== Bos taurus NT5E, 5'-nucleotidase ==

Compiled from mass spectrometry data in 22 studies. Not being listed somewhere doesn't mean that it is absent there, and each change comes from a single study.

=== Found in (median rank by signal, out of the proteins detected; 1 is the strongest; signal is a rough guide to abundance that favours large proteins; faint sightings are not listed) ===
- sour cream (microbial community with Bos taurus): no. 61 of 400 (1 study)
- kefir (microbial community with Bos taurus): no. 71 of 390 (1 study)
- granulosa cells: no. 360 of 4100 (1 study)
- milk: no. 110 of 410 (2 studies, 90 to 140)
- milk somatic cells: no. 250 of 1500 (1 study)
- 4-6 cell embryo: no. 270 of 1600 (1 study)
- embryo: no. 290 of 1700 (1 study)
- sperm: no. 290 of 1700 (1 study)
- milk (Bos mutus with Bos taurus): no. 140 of 410 (1 study)
- cottage cheese (microbial community with Bos taurus): no. 200 of 700 (1 study)
- Brie cheese (microbial community with Bos taurus): no. 330 of 1400 (1 study)
- 8-12 cell embryo: no. 350 of 1600 (1 study)
- rumen epithelium: no. 490 of 3000 (1 study)
- corpus luteum: no. 380 of 1700 (1 study)
- liver: no. 250 of 720 (1 study)
- rumen wall: no. 250 of 560 (1 study)
- blastocyst: no. 530 of 2000 (1 study)
- yogurt (microbial community with Bos taurus): no. 320 of 580 (1 study)
- myoblasts: no. 1200 of 4800 (1 study)
- testis: no. 1300 of 4400 (1 study)
- anterior pituitary: no. 1400 of 3800 (1 study)
- arcuate nucleus: no. 1700 of 4300 (1 study)
- cumulus cells: no. 1400 of 2100 (1 study)
- submandibular gland: no. 1700 of 3100 (1 study)

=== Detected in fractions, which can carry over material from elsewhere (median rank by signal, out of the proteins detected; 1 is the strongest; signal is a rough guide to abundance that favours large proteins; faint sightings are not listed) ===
- rod outer segments, membranes: no. 82 of 2900 (1 study)
- milk, extracellular vesicles: no. 53 of 500 (2 studies, 29 to 77)
- uterine fluid, extracellular vesicles: no. 110 of 1600 (2 studies, 30 to 200)
- infant formula, extracellular vesicles: no. 110 of 480 (1 study)

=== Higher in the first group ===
- high plane of nutrition vs moderate plane of nutrition [anterior pituitary gland of 21-week-old Angus heifer calves]: 1.8× (n=12)
- mechanical injury vs uninjured [culture medium of knee articular cartilage explants from 1-2-week-old calves]: 2.5× (n=3)
- injury plus cytokines vs untreated [culture medium of knee articular cartilage explants from 1-2-week-old calves]: 2.6× (n=3)
- pregnancy month >7 vs month 1-2 [corpus luteum of German Fleckvieh dairy cows]: 3.1× (n=8)
- conventional differentiation medium vs undifferentiated myoblasts in myoblast medium [primary bovine myoblast lines derived from skeletal muscle and expanded in culture]: 5.3× (n=2)

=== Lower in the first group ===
- dexamethasone vs untreated [culture medium of knee articular cartilage explants from 1-2-week-old calves]: 4.7× (n=3)
- dexamethasone vs none, both with cytokines [culture medium of knee articular cartilage explants from 1-2-week-old calves]: 3.4× (n=3)
- dexamethasone vs none, both after mechanical injury [culture medium of knee articular cartilage explants from 1-2-week-old calves]: 3.9× (n=3)
- dexamethasone vs none, both with injury plus cytokines [culture medium of knee articular cartilage explants from 1-2-week-old calves]: 5× (n=3)